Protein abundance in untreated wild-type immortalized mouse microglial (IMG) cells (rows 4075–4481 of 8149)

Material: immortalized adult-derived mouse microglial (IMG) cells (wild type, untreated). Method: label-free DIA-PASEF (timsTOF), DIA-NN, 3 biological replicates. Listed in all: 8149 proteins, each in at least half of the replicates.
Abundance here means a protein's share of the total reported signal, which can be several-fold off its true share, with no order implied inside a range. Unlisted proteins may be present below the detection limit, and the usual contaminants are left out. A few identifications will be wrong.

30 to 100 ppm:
A430005L14Rik (RIKEN cDNA A430005L14 gene); Aatk (Serine/threonine-protein kinase LMTK1); Abca3 (Phospholipid-transporting ATPase ABCA3); Abcc4 (ATP-binding cassette sub-family C member 4); Abcg1 (ATP-binding cassette sub-family G member 1); Abhd13 (Protein ABHD13); Abt1 (Activator of basal transcription 1); Acad10 (Acyl-CoA dehydrogenase family member 10).
Acbd6 (Acyl-CoA-binding domain-containing protein 6); Adat1 (tRNA-specific adenosine deaminase 1); Agap3 (Arf-GAP with GTPase, ANK repeat and PH domain-containing protein 3); Agl (Glycogen debrancher); Ahcyl2 (Putative adenosylhomocysteinase 3); Aifm2 (Ferroptosis suppressor protein 1); Aldh6a1 (Methylmalonate-semialdehyde/malonate-semialdehyde dehydrogenase [acylating], mitochondrial); Alg9 (Alpha-1,2-mannosyltransferase ALG9).
Alkbh3 (Alpha-ketoglutarate-dependent dioxygenase alkB homolog 3); Alkbh5 (RNA demethylase ALKBH5); Anapc5 (Anaphase-promoting complex subunit 5); Anapc7 (Anaphase-promoting complex subunit 7); Ankle2 (Ankyrin repeat and LEM domain-containing protein 2); Ankrd52 (Serine/threonine-protein phosphatase 6 regulatory ankyrin repeat subunit C); Ap3m2 (AP-3 complex subunit mu-2); App (Amyloid-beta precursor protein).
Arhgap22 (Rho GTPase-activating protein 22); Arl14ep (ARL14 effector protein); Armc6 (Armadillo repeat-containing protein 6); Arsb (Arylsulfatase B); Asb6 (Ankyrin repeat and SOCS box protein 6); Ascc1 (Activating signal cointegrator 1 complex subunit 1); Atp11c (Phospholipid-transporting ATPase 11C); Atp5pf (ATP synthase peripheral stalk subunit F6, mitochondrial).
Atp7a (Copper-transporting ATPase 1); Atxn1l (Ataxin-1-like); Atxn3 (Ataxin-3); Bacc1 (BPTF-associated chromatin complex component 1); Bag5 (BAG family molecular chaperone regulator 5); Bcas3 (BCAS3 microtubule associated cell migration factor); Bckdhb (2-oxoisovalerate dehydrogenase subunit beta, mitochondrial); Bcl10 (B-cell lymphoma/leukemia 10).
Bcl7b (B-cell CLL/lymphoma 7 protein family member B); Bet1 (BET1 homolog); Bmp2k (BMP-2-inducible protein kinase); Bnip1 (Vesicle transport protein SEC20); Bpnt2 (Golgi-resident adenosine 3',5'-bisphosphate 3'-phosphatase); Brd9 (Bromodomain-containing protein 9); Carnmt1 (Carnosine N-methyltransferase); Casc3 (Protein CASC3).
Ccdc12 (Coiled-coil domain-containing protein 12); Ccdc124 (Coiled-coil domain-containing protein 124); Ccdc6 (Coiled-coil domain-containing protein 6); Ccnh (Cyclin-H); Ccnl2 (Cyclin-L2); Ccnt1 (Cyclin-T1); Ccz1 (Vacuolar fusion protein CCZ1 homolog); Cdc123 (Translation initiation factor eIF2 assembly protein).
Cdk14 (Cyclin-dependent kinase 14); Cers6 (Ceramide synthase 6); Chchd5 (Coiled-coil-helix-coiled-coil-helix domain-containing protein 5); Chchd6 (MICOS complex subunit Mic25); Chmp2a (Charged multivesicular body protein 2a); Chrac1 (Chromatin accessibility complex protein 1); Ciao2b (Cytosolic iron-sulfur assembly component 2B); Clec4d (C-type lectin domain family 4 member D).
Cmtm6 (CKLF-like MARVEL transmembrane domain-containing protein 6); Cnnm3 (Metal transporter CNNM3); Cnot10 (CCR4-NOT transcription complex subunit 10); Cnot11 (CCR4-NOT transcription complex subunit 11); Cnot8 (CCR4-NOT transcription complex subunit 8); Coil (Coilin); Coq4 (Ubiquinone biosynthesis protein COQ4 homolog, mitochondrial); Coq5 (2-methoxy-6-polyprenyl-1,4-benzoquinol methylase, mitochondrial).
Cox20 (Cytochrome c oxidase assembly protein COX20, mitochondrial); Crbn (Protein cereblon); Ctnna1 (Catenin alpha-1); Cul4a (Cullin-4A); Cyb5r4 (Cytochrome b5 reductase 4); Cyth1 (Cytohesin-1); D2hgdh (D-2-hydroxyglutarate dehydrogenase, mitochondrial); Dab2 (Disabled homolog 2).
Ddx50 (ATP-dependent RNA helicase DDX50); Dffa (DNA fragmentation factor subunit alpha); Dhx33 (ATP-dependent RNA helicase DHX33); Dhx8 (ATP-dependent RNA helicase DHX8); Dip2a (Disco-interacting protein 2 homolog A); Dipk1a (Divergent protein kinase domain 1A); Dnajb12 (DnaJ homolog subfamily B member 12); Dnajc5 (DnaJ homolog subfamily C member 5).
Dnase1l1 (Deoxyribonuclease-1-like 1); Dok2 (Docking protein 2); Dpcd (Protein DPCD); Dph7 (Diphthine methyltransferase); Eepd1 (Endonuclease/exonuclease/phosphatase family domain-containing protein 1); Ehmt2 (Histone-lysine N-methyltransferase EHMT2); Elf1 (ETS-related transcription factor Elf-1); Emc6 (ER membrane protein complex subunit 6).
Epg5 (Ectopic P granules protein 5 homolog); Epm2aip1 (EPM2A-interacting protein 1); Ercc3 (General transcription and DNA repair factor IIH helicase/translocase subunit XPB); Ergic3 (Endoplasmic reticulum-Golgi intermediate compartment protein 3); Exd2 (Exonuclease 3'-5' domain-containing protein 2); Exoc5 (Exocyst complex component 5); Exoc7 (Exocyst complex component 7); Exoc8 (Exocyst complex component 8).
Exog (Nuclease EXOG, mitochondrial); Fam241a (Uncharacterized protein FAM241A); Fam76a (Protein FAM76A); Fam98c (Family with sequence similarity 98, member C); Fanca (Fanconi anemia group A protein homolog); Fastkd2 (FAST kinase domain-containing protein 2, mitochondrial); Fbxl4 (F-box/LRR-repeat protein 4); Fbxo4 (F-box only protein 4).
Fcgr4 (Low affinity immunoglobulin gamma Fc region receptor III-A); Fcho2 (F-BAR domain only protein 2); Flad1 (FAD synthase); Flot2 (Flotillin-2); Fmnl3 (Formin-like protein 3); Focad (Focadhesin); Foxk1 (Forkhead box protein K1); Fsaf1 (40S small subunit processome assembly factor 1).
Fzr1 (Fizzy-related protein homolog); Gab2 (GRB2-associated-binding protein 2); Gas6 (Growth arrest-specific protein 6); Gcfc2 (Intron Large complex component GCFC2); Gfer (FAD-linked sulfhydryl oxidase ALR); Ggct (Gamma-glutamylcyclotransferase); Gins2 (DNA replication complex GINS protein PSF2); Git2 (ARF GTPase-activating protein GIT2).
Glmn (Glomulin); Gnl3l (Guanine nucleotide-binding protein-like 3-like protein); Golga7 (Golgin subfamily A member 7); Golph3l (Golgi phosphoprotein 3-like); Gpatch11 (G patch domain-containing protein 11); Gpatch4 (G patch domain-containing protein 4); Gpn3 (GPN-loop GTPase 3); Gtf2h1 (General transcription factor IIH subunit 1).
Gtpbp2 (GTP-binding protein 2); Gtpbp3 (5-taurinomethyluridine-[tRNA] synthase subunit GTPB3, mitochondrial); Haus8 (HAUS augmin-like complex subunit 8); Hdhd5 (Haloacid dehalogenase-like hydrolase domain-containing 5); Heatr5a (HEAT repeat-containing protein 5A); Heatr6 (HEAT repeat-containing protein 6); Hectd4 (HECT domain E3 ubiquitin protein ligase 4); Helz (Probable helicase with zinc finger domain).
Hemk2 (Methyltransferase HEMK2); Hira (Protein HIRA); Hkdc1 (Hexokinase HKDC1); Hmmr (Hyaluronan mediated motility receptor); Hps6 (BLOC-2 complex member HPS6); Hsd17b7 (3-keto-steroid reductase/17-beta-hydroxysteroid dehydrogenase 7); Hspa13 (Heat shock 70 kDa protein 13); Hspa2 (Heat shock-related 70 kDa protein 2).
Htt (Huntingtin); Hus1 (Checkpoint protein HUS1); IntS13 (Integrator complex subunit 13); Ints15 (Integrator complex subunit 15); Ints2 (Integrator complex subunit 2); Ipo13 (Importin-13); Irak4 (Interleukin-1 receptor-associated kinase 4); Jmjd1c (Probable JmjC domain-containing histone demethylation protein 2C).
Kbtbd4 (Kelch repeat and BTB domain-containing protein 4); Kdm2a (Lysine-specific demethylase 2A); Kidins220 (Kinase D-interacting substrate 220); Kif16b (Kinesin-like protein KIF16B); Kif23 (Kinesin-like protein KIF23); Kif3b (Kinesin-like protein KIF3B); Kif4 (Chromosome-associated kinesin KIF4); Klc2 (Kinesin light chain 2).
Lamtor5 (Ragulator complex protein LAMTOR5); Lcmt1 (Leucine carboxyl methyltransferase 1); Lemd3 (Inner nuclear membrane protein Man1); Letmd1 (LETM1 domain-containing protein 1); Lgals8 (Galectin-8); Lhfpl2 (LHFPL tetraspan subfamily member 2 protein); Lipe (Hormone-sensitive lipase); Lipt2 (Octanoyl-[acyl-carrier-protein]:protein N-octanoyltransferase LIPT2, mitochondrial).
Lrrc57 (Leucine-rich repeat-containing protein 57); Lrrc58 (Leucine-rich repeat-containing protein 58); Lrrc8d (Volume-regulated anion channel subunit LRRC8D); Mafg (Transcription factor MafG); Man2a2 (Alpha-mannosidase 2x); Map3k4 (Mitogen-activated protein kinase kinase kinase 4); Marchf5 (E3 ubiquitin-protein ligase MARCHF5); Maskbp3 (Multiple ankyrin repeats single KH domain-binding protein 3).
Mast3 (Microtubule-associated serine/threonine-protein kinase 3); Mbd2 (Methyl-CpG-binding domain protein 2); Mbd3 (Methyl-CpG-binding domain protein 3); Med1 (Mediator of RNA polymerase II transcription subunit 1); Med16 (Mediator of RNA polymerase II transcription subunit 16); Mef2a (Myocyte-specific enhancer factor 2A); Mettl5 (rRNA N(6)-adenosine-methyltransferase METTL5); Mid1ip1 (Mid1-interacting protein 1).
Mideas (Mitotic deacetylase-associated SANT domain protein); Miga2 (Mitoguardin 2); Milr1 (Allergin-1); Mios (GATOR2 complex protein MIOS); Mknk1 (MAP kinase-interacting serine/threonine-protein kinase 1); Mkrn1 (E3 ubiquitin-protein ligase makorin-1); Mlh1 (DNA mismatch repair protein Mlh1); Mlkl (Mixed lineage kinase domain-like protein).
Mlst8 (Target of rapamycin complex subunit LST8); Mnat1 (CDK-activating kinase assembly factor MAT1); Morc2a (ATPase MORC2A); Mrpl42 (Large ribosomal subunit protein mL42); Mrpl55 (Large ribosomal subunit protein mL55); Mrps18c (Small ribosomal subunit protein bS18m); Mrps24 (Small ribosomal subunit protein uS3m); Mrps28 (Small ribosomal subunit protein bS1m).
Mrtfb (Myocardin-related transcription factor B); Mtg1 (Mitochondrial ribosome-associated GTPase 1); Mthfsl (5-formyltetrahydrofolate cyclo-ligase); Mtm1 (Myotubularin); Mtmr12 (Myotubularin-related protein 12); Mtmr2 (Phosphatidylinositol-3,5-bisphosphate 3-phosphatase MTMR2); Mtmr4 (Phosphatidylinositol-3,5-bisphosphate 3-phosphatase MTMR4); Mtnd4 (NADH-ubiquinone oxidoreductase chain 4).
Mtrf1 (Peptide chain release factor 1, mitochondrial); Myd88 (Myeloid differentiation primary response protein MyD88); Naa16 (N-alpha-acetyltransferase 16, NatA auxiliary subunit); Naf1 (H/ACA ribonucleoprotein complex non-core subunit NAF1); Nbas (Neuroblastoma-amplified sequence); Nbeal2 (Neurobeachin-like protein 2); Ncapd3 (Condensin-2 complex subunit D3); Nckap5l (Nck-associated protein 5-like).
Ncoa3 (Nuclear receptor coactivator 3); Ndufb5 (NADH dehydrogenase [ubiquinone] 1 beta subcomplex subunit 5, mitochondrial); Ndufb6 (NADH dehydrogenase [ubiquinone] 1 beta subcomplex subunit 6); Ndufv3 (Complex I-9kD); Nelfb (Negative elongation factor B); Nfia (Nuclear factor 1 A-type); Nfxl1 (Nuclear transcription factor, X-box-binding-like 1); Nfya (Nuclear transcription factor Y subunit alpha).
Nhlrc3 (NHL repeat-containing protein 3); Nin (Ninein); Nkap (NF-kappa-B-activating protein); Nlrp3 (NACHT, LRR and PYD domains-containing protein 3); Nrif1 (Neurotrophin receptor-interacting factor 1); Nsmce1 (Non-structural maintenance of chromosomes element 1 homolog); Nudt19 (Acyl-coenzyme A diphosphatase NUDT19); Nudt3 (Diphosphoinositol polyphosphate phosphohydrolase 1).
Nudt7 (Peroxisomal coenzyme A diphosphatase NUDT7); Ogg1 (N-glycosylase/DNA lyase); Ormdl2 (ORM1-like protein 2); Ormdl3 (ORM1-like protein 3); Os9 (Protein OS-9); Oxsm (3-oxoacyl-[acyl-carrier-protein] synthase, mitochondrial); Pank4 (4'-phosphopantetheine phosphatase); Paox (Peroxisomal N(1)-acetyl-spermine/spermidine oxidase).
Pbrm1 (Protein polybromo-1); Pdcl (Phosducin-like protein); Peak1 (Inactive tyrosine-protein kinase PEAK1); Pex3 (Peroxisomal biogenesis factor 3); Pex6 (Peroxisomal ATPase PEX6); Pfdn1 (Prefoldin subunit 1); Phc2 (Polyhomeotic-like protein 2); Phf23 (PHD finger protein 23).
Pias1 (E3 SUMO-protein ligase PIAS1); Pid1 (PTB-containing, cubilin and LRP1-interacting protein); Pigu (GPI-anchor transamidase component PIGU); Pih1d1 (PIH1 domain-containing protein 1); Pik3r5 (Phosphoinositide 3-kinase regulatory subunit 5); Pikfyve (1-phosphatidylinositol 3-phosphate 5-kinase); Pip4p1 (Type 1 phosphatidylinositol 4,5-bisphosphate 4-phosphatase); Pkn2 (Serine/threonine-protein kinase N2).
Plcg1 (1-phosphatidylinositol 4,5-bisphosphate phosphodiesterase gamma-1); Plscr3 (Phospholipid scramblase 3); Pnpo (Pyridoxine-5'-phosphate oxidase); Poglut2 (Protein O-glucosyltransferase 2); Pogz (Pogo transposable element with ZNF domain); Ppic (Peptidyl-prolyl cis-trans isomerase C); Ppox (Protoporphyrinogen oxidase); Ppp2r1b (Serine/threonine-protein phosphatase 2A 65 kDa regulatory subunit A beta isoform).
Ppp2r5e (Serine/threonine-protein phosphatase 2A 56 kDa regulatory subunit epsilon isoform); Psmf1 (Proteasome inhibitor PI31 subunit); Ptgs1 (Prostaglandin G/H synthase 1); Ptpn2 (Tyrosine-protein phosphatase non-receptor type 2); Ptpn7 (Tyrosine-protein phosphatase non-receptor type 7); Pus3 (tRNA pseudouridine(38/39) synthase); Pvr (Poliovirus receptor); Q3TQI7 (Splicing factor C9orf78 homolog).
Qtrt2 (Queuine tRNA-ribosyltransferase accessory subunit 2); Rab12 (Ras-related protein Rab-12); Rabgef1 (Rab5 GDP/GTP exchange factor); Radx (RPA-related protein RADX); Rbmx (RNA-binding motif protein, X chromosome); Rbsn (Rabenosyn-5); Rcbtb2 (RCC1 and BTB domain-containing protein 2); Rcc1l (RCC1-like G exchanging factor-like protein).
Rcn2 (Reticulocalbin-2); Reep3 (Receptor expression-enhancing protein 3); Reep4 (Receptor expression-enhancing protein 4); Rigi (Antiviral innate immune response receptor RIG-I); Ripk3 (Receptor-interacting serine/threonine-protein kinase 3); Rmnd5a (E3 ubiquitin-protein ligase RMND5A); Rnf114 (E3 ubiquitin-protein ligase RNF114); Rnf128 (E3 ubiquitin-protein ligase RNF128).
Rock1 (Rho-associated protein kinase 1); Rps6kb1 (Ribosomal protein S6 kinase beta-1); Rptor (Regulatory-associated protein of mTOR); Rufy3 (Protein RUFY3); Rusf1 (RUS family member 1); Rwdd2b (RWD domain-containing protein 2B); Rxrb (Retinoic acid receptor RXR-beta); Sap130 (Histone deacetylase complex subunit SAP130).
Sap30bp (SAP30-binding protein); Sbf1 (Myotubularin-related protein 5); Scarb2 (Lysosome membrane protein 2); Scnm1 (Sodium channel modifier 1); Scrib (Protein scribble homolog); Sde2 (Splicing regulator SDE2); Sdf4 (45 kDa calcium-binding protein); Selenon (Selenoprotein N).
Senp1 (Sentrin-specific protease 1); Sepsecs (O-phosphoseryl-tRNA(Sec) selenium transferase); Serinc3 (Serine incorporator 3); Sfxn2 (Sideroflexin-2); Sh3bp1 (SH3 domain-binding protein 1); Sh3kbp1 (SH3 domain-containing kinase-binding protein 1); Siglec1 (Sialoadhesin); Sirt5 (NAD-dependent protein deacylase sirtuin-5, mitochondrial).
Slc16a3 (Monocarboxylate transporter 4); Slc27a4 (Long-chain fatty acid transport protein 4); Slc31a1 (High affinity copper uptake protein 1); Slc38a1 (Sodium-coupled neutral amino acid symporter 1); Slc39a10 (Zinc transporter ZIP10); Slc43a2 (Large neutral amino acids transporter small subunit 4); Slc4a2 (Anion exchange protein 2); Slc4a7 (Sodium bicarbonate cotransporter 3).
Smarca2 (SWI/SNF-related matrix-associated actin-dependent regulator of chromatin subfamily A member 2); Smg8 (Nonsense-mediated mRNA decay factor SMG8); Smg9 (Nonsense-mediated mRNA decay factor SMG9); Smyd2 (N-lysine methyltransferase SMYD2); Sntb2 (Beta-2-syntrophin); Snx24 (Sorting nexin-24); Snx30 (Sorting nexin-30); Spryd7 (SPRY domain-containing protein 7).
Stambp (STAM-binding protein); Stim1 (Stromal interaction molecule 1); Strada (STE20-related kinase adapter protein alpha); Stx17 (Syntaxin-17); Stx5 (Syntaxin-5); Sugp1 (SURP and G-patch domain-containing protein 1); Syne1 (Nesprin-1); Synj2 (Synaptojanin-2).
Tab1 (TGF-beta-activated kinase 1 and MAP3K7-binding protein 1); Taf9 (Transcription initiation factor TFIID subunit 9); Tango2 (Transport and Golgi organization 2 homolog); Tasor (Protein TASOR); Tatdn1 (Deoxyribonuclease TATDN1); Tbce (Tubulin-specific chaperone E); Tbl1xr1 (F-box-like/WD repeat-containing protein TBL1XR1); Tent4b (Terminal nucleotidyltransferase 4B).
Terf1 (Telomeric repeat-binding factor 1); Tfe3 (Transcription factor E3); Tgoln1 (Trans-Golgi network integral membrane protein 1); Tgs1 (Trimethylguanosine synthase); Tha1 (L-threonine aldolase); Timm17a (Mitochondrial import inner membrane translocase subunit Tim17-A); Timm21 (Mitochondrial import inner membrane translocase subunit Tim21); Tlr9 (Toll-like receptor 9).
Tmem115 (Transmembrane protein 115); Tmem256 (Transmembrane protein 256); Tmem263 (Transmembrane protein 263); Tmem97 (Sigma intracellular receptor 2); Tnfaip8l2 (Tumor necrosis factor alpha-induced protein 8-like protein 2); Tp53bp1 (TP53-binding protein 1); Tpcn1 (Two pore calcium channel protein 1); Trmt11 (tRNA (guanine(10)-N(2))-methyltransferase TRMT11).
Tsen54 (tRNA-splicing endonuclease subunit Sen54); Ttc5 (Tetratricopeptide repeat protein 5); Tubb2a (Tubulin beta-2A chain); Tubgcp2 (Gamma-tubulin complex component 2); Tyw1 (S-adenosyl-L-methionine-dependent tRNA 4-demethylwyosine synthase TYW1); Ube2j1 (Ubiquitin-conjugating enzyme E2 J1); Ube2s (Ubiquitin-conjugating enzyme E2 S); Ublcp1 (Ubiquitin-like domain-containing CTD phosphatase 1).
Ubxn6 (UBX domain-containing protein 6); Uckl1 (Uridine-cytidine kinase-like 1); Uimc1 (BRCA1-A complex subunit RAP80); Uqcrq (Cytochrome b-c1 complex subunit 8); Uri1 (Unconventional prefoldin RPB5 interactor); Usf1 (Upstream stimulatory factor 1); Usp1 (Ubiquitin carboxyl-terminal hydrolase 1); Usp16 (Ubiquitin carboxyl-terminal hydrolase 16).
Vps13a (Intermembrane lipid transfer protein VPS13A); Wars2 (Tryptophan--tRNA ligase, mitochondrial); Wdfy2 (WD repeat and FYVE domain-containing protein 2); Wdfy3 (WD repeat and FYVE domain-containing protein 3); Wdr41 (WD repeat-containing protein 41); Wdr7 (WD repeat-containing protein 7); Wdr73 (Integrator complex assembly factor WDR73); Wdr89 (WD repeat-containing protein 89).
Wwp2 (NEDD4-like E3 ubiquitin-protein ligase WWP2); Xpo6 (Exportin-6); Yif1a (Protein YIF1A); Yif1b (Protein YIF1B); Ypel5 (Protein yippee-like 5); Ythdc1 (YTH domain-containing protein 1); Zc3h7a (Zinc finger CCCH type-containing 7 A); Zc3h7b (Zinc finger CCCH type-containing 7B).
Zfp384 (Zinc finger protein 384); Zmynd8 (Zinc finger, MYND-type-containing 8); Znf655 (Zinc finger protein 655); Zwilch (Protein zwilch homolog).

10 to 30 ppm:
Lrch1 (Leucine-rich repeat and calponin homology domain-containing protein 1); Rhbdd1 (Rhomboid-related protein 4); Tbcel (Tubulin-specific chaperone cofactor E-like protein).